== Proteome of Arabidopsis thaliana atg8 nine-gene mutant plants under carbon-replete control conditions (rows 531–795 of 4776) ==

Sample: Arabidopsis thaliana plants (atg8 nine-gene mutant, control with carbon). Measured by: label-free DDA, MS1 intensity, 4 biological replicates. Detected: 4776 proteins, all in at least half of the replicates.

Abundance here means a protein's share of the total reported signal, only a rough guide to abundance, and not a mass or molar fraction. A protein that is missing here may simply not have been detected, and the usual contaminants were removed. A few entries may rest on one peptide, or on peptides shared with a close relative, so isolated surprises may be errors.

531. GPX2 – Probable glutathione peroxidase 2 — 0.034%
532. GSTL3 – Glutathione S-transferase L3 — 0.034%
533. At5g40450 – Regulator of bulb biogenesis1 — 0.034%
534. ACX1 – Peroxisomal acyl-coenzyme A oxidase 1 — 0.034%
535. DDI1 – Protein DNA-DAMAGE INDUCIBLE 1 — 0.034%
536. JAL34 – Jacalin-related lectin 34 — 0.034%
537. CHLP – Geranylgeranyl diphosphate reductase, chloroplastic — 0.034%
538. AT1G29250.1 – INVOLVED IN rRNA PROCESSING 5 — 0.034%
539. FAB2 – Stearoyl-[acyl-carrier-protein] 9-desaturase 7, chloroplastic — 0.034%
540. At4g22670 – FAM10 family protein At4g22670 — 0.034%
541. At3g62530 – Uncharacterized protein At3g62530 — 0.034%
542. EIF(ISO)4G1 – Eukaryotic translation initiation factor isoform 4G-1 — 0.034%
543. UGE1 – Bifunctional UDP-glucose 4-epimerase and UDP-xylose 4-epimerase 1 — 0.034%
544. TIF3E1 – Eukaryotic translation initiation factor 3 subunit E — 0.033%
545. OST48 – Dolichyl-diphosphooligosaccharide--protein glycosyltransferase 48 kDa subunit — 0.033%
546. RPL36A – Large ribosomal subunit protein eL36z — 0.033%
547. GLDP2 – Glycine dehydrogenase (decarboxylating) 2, mitochondrial — 0.033%
548. At4g09670 – Uncharacterized oxidoreductase At4g09670 — 0.033%
549. RPL7AA – Large ribosomal subunit protein eL8z — 0.033%
550. CARA – Carbamoyl phosphate synthase small chain, chloroplastic — 0.033%
551. IDH5 – Isocitrate dehydrogenase [NAD] catalytic subunit 5, mitochondrial — 0.033%
552. VLN2 – Villin-2 — 0.033%
553. VHA-G1 – V-type proton ATPase subunit G1 — 0.033%
554. PGD1 – 6-phosphogluconate dehydrogenase, decarboxylating 1, chloroplastic — 0.032%
555. At3g15980 – Coatomer subunit beta'-3 — 0.032%
556. IDH1 – Isocitrate dehydrogenase [NAD] regulatory subunit 1, mitochondrial — 0.032%
557. SHM3 – Serine hydroxymethyltransferase 3, chloroplastic — 0.032%
558. RIDA – Reactive Intermediate Deaminase A, chloroplastic — 0.032%
559. LPD2 – Dihydrolipoyl dehydrogenase 2, chloroplastic — 0.032%
560. CAP1 – Cyclase-associated protein 1 — 0.032%
561. CBSX3 – CBS domain-containing protein CBSX3, mitochondrial — 0.032%
562. rps7-A – Small ribosomal subunit protein uS7cz/uS7cy — 0.032%
563. PORB – Protochlorophyllide reductase B, chloroplastic — 0.032%
564. At1g74260 – Probable phosphoribosylformylglycinamidine synthase, chloroplastic/mitochondrial — 0.032%
565. TRXM2 – Thioredoxin M2, chloroplastic — 0.032%
566. TS1 – Threonine synthase 1, chloroplastic — 0.032%
567. AIP1-2 – Actin-interacting protein 1-2 — 0.032%
568. At5g06290 – 2-Cys peroxiredoxin BAS1-like, chloroplastic — 0.032%
569. ENO1 – Enolase 1, chloroplastic — 0.032%
570. MAM1 – Methylthioalkylmalate synthase 1, chloroplastic — 0.032%
571. SOT18 – Cytosolic sulfotransferase 18 — 0.031%
572. At4g15390 – HSR201 like protein — 0.031%
573. CYP19-3 – Peptidyl-prolyl cis-trans isomerase CYP19-3 — 0.031%
574. ADG2 – Glucose-1-phosphate adenylyltransferase large subunit 1, chloroplastic — 0.031%
575. GLN1-3 – Glutamine synthetase cytosolic isozyme 1-3 — 0.031%
576. At5g19510 – Elongation factor 1-beta 2 — 0.031%
577. CPN60B1 – Chaperonin 60 subunit beta 1, chloroplastic — 0.031%
578. At3g52300 – ATP synthase subunit d, mitochondrial — 0.031%
579. CAD4 – Cinnamyl alcohol dehydrogenase 4 — 0.031%
580. PDIL2-1 – Protein disulfide-isomerase like 2-1 — 0.031%
581. At1g19130 – RmlC-like jelly roll fold protein — 0.031%
582. PED1 – 3-ketoacyl-CoA thiolase 2, peroxisomal — 0.031%
583. At1g72550 – Phenylalanine--tRNA ligase beta subunit, cytoplasmic — 0.031%
584. ACX3 – Acyl-coenzyme A oxidase 3, peroxisomal — 0.031%
585. SEC31B – Protein transport protein SEC31 homolog B — 0.031%
586. DTC – Mitochondrial dicarboxylate/tricarboxylate transporter DTC — 0.031%
587. ALS – Acetolactate synthase, chloroplastic — 0.03%
588. RABD2B – Ras-related protein RABD2b — 0.03%
589. RPS15A – Small ribosomal subunit protein uS19u — 0.03%
590. PRF1 – Profilin-1 — 0.03%
591. PAF1 – Proteasome subunit alpha type-1-A — 0.03%
592. GRF4 – 14-3-3-like protein GF14 phi — 0.03%
593. ADK2 – Adenosine kinase 2 — 0.03%
594. LHCB5 – Chlorophyll a-b binding protein CP26, chloroplastic — 0.03%
595. CAD5 – Cinnamyl alcohol dehydrogenase 5 — 0.03%
596. At2g35040 – MGS-like domain-containing protein — 0.03%
597. At5g43830 – DUF3700 domain-containing protein — 0.029%
598. CNX1 – Calnexin homolog 1 — 0.029%
599. RPS12A – Small ribosomal subunit protein eS12z — 0.029%
600. At1g03680 – Thioredoxin M1, chloroplastic — 0.029%
601. RPL19A – Large ribosomal subunit protein eL19x — 0.029%
602. HISN8 – Histidinol dehydrogenase, chloroplastic — 0.029%
603. RPL10AB – Large ribosomal subunit protein uL1y — 0.029%
604. PMDH2 – Malate dehydrogenase 2, peroxisomal — 0.029%
605. RPS10B – Small ribosomal subunit protein eS10y — 0.029%
606. SUS1 – Sucrose synthase 1 — 0.029%
607. OXP1 – 5-oxoprolinase 1 — 0.029%
608. TWN2 – Valine--tRNA ligase, mitochondrial 1 — 0.029%
609. CGS1 – Cystathionine gamma-synthase 1, chloroplastic — 0.029%
610. VHA-C – V-type proton ATPase subunit C — 0.029%
611. GAL1 – Galactokinase — 0.029%
612. At4g13780 – Methionine--tRNA ligase, cytoplasmic — 0.029%
613. RPS24B – Small ribosomal subunit protein eS24y — 0.029%
614. GAPCP1 – Glyceraldehyde-3-phosphate dehydrogenase GAPCP1, chloroplastic — 0.029%
615. IPMS1 – 2-isopropylmalate synthase 1, chloroplastic — 0.028%
616. TSN1 – Ribonuclease TUDOR 1 — 0.028%
617. At3g23600 – Dienelactone hydrolase domain-containing protein — 0.028%
618. RPS17 – Small ribosomal subunit protein uS17c — 0.028%
619. At5g26710 – Glutamate--tRNA ligase, cytoplasmic — 0.028%
620. AT1G70770.1 — 0.028%
621. BFRUCT3 – Acid beta-fructofuranosidase 3, vacuolar — 0.028%
622. LFNR1 – Ferredoxin--NADP reductase, leaf isozyme 1, chloroplastic — 0.028%
623. At1g70730 – Probable phosphoglucomutase, cytoplasmic 2 — 0.028%
624. PP2AA1 – Serine/threonine-protein phosphatase 2A 65 kDa regulatory subunit A alpha isoform — 0.028%
625. PBD2 – Proteasome subunit beta type-2-B — 0.028%
626. PER34 – Peroxidase 34 — 0.028%
627. G6PD2 – Glucose-6-phosphate 1-dehydrogenase 2, chloroplastic — 0.028%
628. JAL22 – Jacalin-related lectin 22 — 0.028%
629. MMT1 – Methionine S-methyltransferase — 0.028%
630. APS4 – ATP sulfurylase 4, chloroplastic — 0.028%
631. TRX5 – Thioredoxin H5 — 0.027%
632. At2g21620 – RESPONSIVE TO DESICCATION 2 — 0.027%
633. CYOP – Probable cytosolic oligopeptidase A — 0.027%
634. RANBP1A – Ran-binding protein 1 homolog a — 0.027%
635. NUDT3 – Nudix hydrolase 3 — 0.027%
636. RPN12A – 26S proteasome non-ATPase regulatory subunit 8 homolog A — 0.027%
637. ARD3 – Acireductone dioxygenase 3 — 0.027%
638. TIF3B1 – Eukaryotic translation initiation factor 3 subunit B — 0.027%
639. DHAR3 – Glutathione S-transferase DHAR3, chloroplastic — 0.027%
640. PYRB – Aspartate carbamoyltransferase, chloroplastic — 0.027%
641. HSP70-10 – Heat shock 70 kDa protein 10, mitochondrial — 0.027%
642. At1g27020 – 2-oxoadipate dioxygenase/decarboxylase — 0.027%
643. ALDH10A9 – Aminoaldehyde dehydrogenase ALDH10A9, peroxisomal — 0.027%
644. rpl2-A – Large ribosomal subunit protein uL2cz/uL2cy — 0.027%
645. RPP2A – Large ribosomal subunit protein P2z — 0.026%
646. UMK3 – UMP-CMP kinase 3 — 0.026%
647. ALDH12A1 – Delta-1-pyrroline-5-carboxylate dehydrogenase 12A1, mitochondrial — 0.026%
648. RPL10B – Large ribosomal subunit protein uL16y — 0.026%
649. RPP3B – Large ribosomal subunit protein P3y — 0.026%
650. At4g38220 – aquaporin interactor — 0.026%
651. RPS20 – Small ribosomal subunit protein bS20c — 0.026%
652. At5g10920 – Argininosuccinate lyase, chloroplastic — 0.026%
653. PP2AA3 – Serine/threonine-protein phosphatase 2A 65 kDa regulatory subunit A gamma isoform — 0.026%
654. EMB2360 – Glutathione reductase, chloroplastic — 0.026%
655. STIC2 – Nucleoid-associated protein At2g24020, chloroplastic — 0.026%
656. HISN4 – Imidazole glycerol phosphate synthase hisHF, chloroplastic — 0.026%
657. MSD1 – Superoxide dismutase [Mn] 1, mitochondrial — 0.026%
658. AT5G17710.2 – embryo defective 1241, Chloroplast GrpE 1 — 0.026%
659. AKR4C8 – Aldo-keto reductase family 4 member C8 — 0.026%
660. RPL24 – Large ribosomal subunit protein uL24c — 0.026%
661. RPL10 – Large ribosomal subunit protein uL10c — 0.026%
662. rpl16 – Large ribosomal subunit protein uL16c — 0.026%
663. DOX1 – Alpha-dioxygenase 1 — 0.026%
664. TIC110 – Protein TIC110, chloroplastic — 0.026%
665. At1g13930 – Nodulin-related protein 2 — 0.026%
666. IAR4 – Pyruvate dehydrogenase E1 component subunit alpha-2, mitochondrial — 0.025%
667. STR1 – Thiosulfate/3-mercaptopyruvate sulfurtransferase 1, mitochondrial — 0.025%
668. At5g23830 – MD-2-related lipid-recognition domain-containing protein — 0.025%
669. CSP41A – Chloroplast stem-loop binding protein of 41 kDa a, chloroplastic — 0.025%
670. ABCC1 – ABC transporter C family member 1 — 0.025%
671. RPP1C – Large ribosomal subunit protein P1y — 0.025%
672. At2g19940 – Probable N-acetyl-gamma-glutamyl-phosphate reductase, chloroplastic — 0.025%
673. PAB2 – Polyadenylate-binding protein 2 — 0.025%
674. RPL19C – Large ribosomal subunit protein eL19y — 0.025%
675. At5g06110 – ZUOTIN-RELATED FACTOR 1b, gonidialess A/Zuotin related factor A2, gonidialess A/Zuotin related factor A1 — 0.025%
676. PMDH1 – Malate dehydrogenase 1, peroxisomal — 0.025%
677. RRF – Ribosome-recycling factor, chloroplastic — 0.025%
678. PER32 – Peroxidase 32 — 0.025%
679. CAC3 – Acetyl-coenzyme A carboxylase carboxyl transferase subunit alpha, chloroplastic — 0.025%
680. rpl20 – Large ribosomal subunit protein bL20c — 0.025%
681. PER22 – Peroxidase 22 — 0.025%
682. At3g15360 – Thioredoxin M4, chloroplastic — 0.025%
683. RPS19C – Small ribosomal subunit protein eS19x — 0.025%
684. CHC2 – Clathrin heavy chain 2 — 0.025%
685. AER – NADPH-dependent oxidoreductase 2-alkenal reductase — 0.025%
686. G6PD5 – Glucose-6-phosphate 1-dehydrogenase 5, cytoplasmic — 0.025%
687. At5g05010 – Coatomer subunit delta — 0.025%
688. DHQS – 3-dehydroquinate synthase, chloroplastic — 0.025%
689. UGGT – UDP-glucose:glycoprotein glucosyltransferase — 0.024%
690. ATP1 – Probable pterin-4-alpha-carbinolamine dehydratase, chloroplastic — 0.024%
691. At1g18070 – T10F20.8 protein — 0.024%
692. RPL30B – Large ribosomal subunit protein eL30y — 0.024%
693. NAP1;2 – Nucleosome assembly protein 1;2 — 0.024%
694. At2g21870 – Probable ATP synthase 24 kDa subunit, mitochondrial — 0.024%
695. At5g19440 – NAD-dependent epimerase/dehydratase domain-containing protein — 0.024%
696. ENODL2 – Early nodulin-like protein 2 — 0.024%
697. PAB4 – Polyadenylate-binding protein 4 — 0.024%
698. ACO4 – 1-aminocyclopropane-1-carboxylate oxidase 4 — 0.024%
699. At1g21440 – At1g21440 — 0.024%
700. MSRB2 – Peptide methionine sulfoxide reductase B2, chloroplastic — 0.024%
701. UP3 – Stress-response A/B barrel domain-containing protein UP3 — 0.024%
702. GDH1 – Glycine cleavage system H protein 1, mitochondrial — 0.024%
703. PRS4 – Ribose-phosphate pyrophosphokinase 4 — 0.024%
704. EMB1144 – Chorismate synthase, chloroplastic — 0.024%
705. RPL32B – Large ribosomal subunit protein eL32y — 0.024%
706. RAD23D – Ubiquitin receptor RAD23d — 0.024%
707. PBG1 – Proteasome subunit beta type-4 — 0.024%
708. DPE2 – 4-alpha-glucanotransferase DPE2 — 0.024%
709. LTA3 – Dihydrolipoyllysine-residue acetyltransferase component 1 of pyruvate dehydrogenase complex, mitochondrial — 0.024%
710. rps18 – Small ribosomal subunit protein bS18c — 0.024%
711. rps11 – Small ribosomal subunit protein uS11c — 0.024%
712. psaD1 – Photosystem I reaction center subunit II-1, chloroplastic — 0.024%
713. TUBB5 – Tubulin beta-5 chain — 0.024%
714. SOX – Sulfite oxidase — 0.024%
715. RPS10 – Small ribosomal subunit protein uS10c — 0.024%
716. RPL22C – Large ribosomal subunit protein eL22y — 0.024%
717. PHS2 – Alpha-glucan phosphorylase 2, cytosolic — 0.024%
718. FACT – Fatty alcohol:caffeoyl-CoA acyltransferase — 0.023%
719. RPS16-1 – Small ribosomal subunit protein bS16cy — 0.023%
720. RPS11C – Small ribosomal subunit protein uS17x — 0.023%
721. FAP1 – Fatty-acid-binding protein 1 — 0.023%
722. SSU3 – 3-isopropylmalate dehydratase small subunit 3 — 0.023%
723. AT3G53990.1 – Universal stress protein — 0.023%
724. AT5G60160.1 – M18 aspartyl aminopeptidase2 — 0.023%
725. At1g09640 – Probable elongation factor 1-gamma 1 — 0.023%
726. GRF7 – 14-3-3-like protein GF14 nu — 0.023%
727. PPDK – Pyruvate, phosphate dikinase 1, chloroplastic — 0.023%
728. LACS4 – Long chain acyl-CoA synthetase 4 — 0.023%
729. PPA1 – Soluble inorganic pyrophosphatase 1 — 0.023%
730. TIF3I1 – Eukaryotic translation initiation factor 3 subunit I — 0.023%
731. CYS1 – Cysteine proteinase inhibitor 1 — 0.023%
732. THRRS – Threonine--tRNA ligase, mitochondrial 1 — 0.023%
733. ISPH – 4-hydroxy-3-methylbut-2-enyl diphosphate reductase, chloroplastic — 0.023%
734. DXR – 1-deoxy-D-xylulose 5-phosphate reductoisomerase, chloroplastic — 0.023%
735. AIG2LB – AIG2-like protein B — 0.023%
736. RPS9 – Small ribosomal subunit protein uS9c — 0.023%
737. UBP13 – Ubiquitin C-terminal hydrolase 13 — 0.023%
738. RPL36C – Large ribosomal subunit protein eL36x — 0.023%
739. At5g08300 – Succinate--CoA ligase [ADP-forming] subunit alpha-1, mitochondrial — 0.022%
740. ACLA-1 – ATP-citrate synthase alpha chain protein 1 — 0.022%
741. GPX6 – Probable phospholipid hydroperoxide glutathione peroxidase 6, mitochondrial — 0.022%
742. At2g25970 – K Homology domain-containing protein — 0.022%
743. RPL17 – Large ribosomal subunit protein bL17c — 0.022%
744. AT5G41970.1 — 0.022%
745. MLP329 – MLP-like protein 329 — 0.022%
746. At5g14590 – Isocitrate dehydrogenase [NADP], chloroplastic/mitochondrial — 0.022%
747. RGGC – RGG repeats nuclear RNA binding protein C — 0.022%
748. TUBB6 – Tubulin beta-6 chain — 0.022%
749. MUR1 – GDP-mannose 4,6 dehydratase 2 — 0.022%
750. DAPF – Diaminopimelate epimerase, chloroplastic — 0.022%
751. MLP43 – MLP-like protein 43 — 0.022%
752. At2g33210 – Chaperonin CPN60-like 1, mitochondrial — 0.022%
753. rps19 – Small ribosomal subunit protein uS19c — 0.022%
754. AIG2B – Protein AIG2 B — 0.022%
755. PAC1 – Proteasome subunit alpha type-4-A — 0.022%
756. At1g63660 – GMP synthase [glutamine-hydrolyzing] — 0.022%
757. HEME1 – Uroporphyrinogen decarboxylase 1, chloroplastic — 0.022%
758. TINY – Ethylene-responsive transcription factor TINY — 0.022%
759. AT3G61540.1 – prolyl aminopeptidase 2 — 0.022%
760. At2g36580 – Pyruvate kinase — 0.022%
761. CRT2 – Calreticulin-2 — 0.021%
762. RPN9B – 26S proteasome non-ATPase regulatory subunit 13 homolog B — 0.021%
763. PBA1 – Proteasome subunit beta type-6 — 0.021%
764. APP1 – Aminopeptidase P1 — 0.021%
765. SAM2 – S-adenosylmethionine synthase 2 — 0.021%
766. PAP26 – Bifunctional purple acid phosphatase 26 — 0.021%
767. At1g16350 – Inosine-5'-monophosphate dehydrogenase 2 — 0.021%
768. RPE – Ribulose-5-phosphate-3-epimerase, chloroplastic — 0.021%
769. GAMMACAL1 – Gamma carbonic anhydrase-like 1, mitochondrial — 0.021%
770. TUBB4 – Tubulin beta-4 chain — 0.021%
771. PAL1 – Phenylalanine ammonia-lyase 1 — 0.021%
772. At4g10320 – Isoleucine--tRNA ligase, cytoplasmic — 0.021%
773. VEP1 – 3-oxo-Delta(4,5)-steroid 5-beta-reductase — 0.021%
774. PBE1 – Proteasome subunit beta type-5-A — 0.021%
775. PSBO1 – Oxygen-evolving enhancer protein 1-1, chloroplastic — 0.021%
776. AT1G74910.2 – KONJAC 1 — 0.021%
777. F3H – Naringenin,2-oxoglutarate 3-dioxygenase — 0.021%
778. SDR4 – Short-chain dehydrogenase reductase 4 — 0.021%
779. RBG2 – Glycine-rich RNA-binding protein 2, mitochondrial — 0.021%
780. SPS1 – Sucrose-phosphate synthase 1 — 0.021%
781. AT1G15140.1 – FERREDOXIN-NADP(+) OXIDOREDUCTASE -LIKE — 0.021%
782. RPN8A – 26S proteasome non-ATPase regulatory subunit 7 homolog A — 0.021%
783. RPS14B – Small ribosomal subunit protein uS11y — 0.021%
784. SDH1-1 – Succinate dehydrogenase [ubiquinone] flavoprotein subunit 1, mitochondrial — 0.021%
785. EMB3004 – Bifunctional 3-dehydroquinate dehydratase/shikimate dehydrogenase, chloroplastic — 0.021%
786. HMGS – Hydroxymethylglutaryl-CoA synthase — 0.02%
787. SAR1A – Small COPII coat GTPase SAR1A — 0.02%
788. RPS3C – Small ribosomal subunit protein uS3x — 0.02%
789. At5g13450 – ATP synthase subunit O, mitochondrial — 0.02%
790. At4g27450 – HYPOXIA RESPONSE UNKNOWN PROTEIN 54 — 0.02%
791. TIF3F1 – Eukaryotic translation initiation factor 3 subunit F — 0.02%
792. YLS8 – Thioredoxin-like protein YLS8 — 0.02%
793. ABCE2 – ABC transporter E family member 2 — 0.02%
794. CLPR3 – ATP-dependent Clp protease proteolytic subunit-related protein 3, chloroplastic — 0.02%
795. ACC1 – Acetyl-CoA carboxylase 1 — 0.02%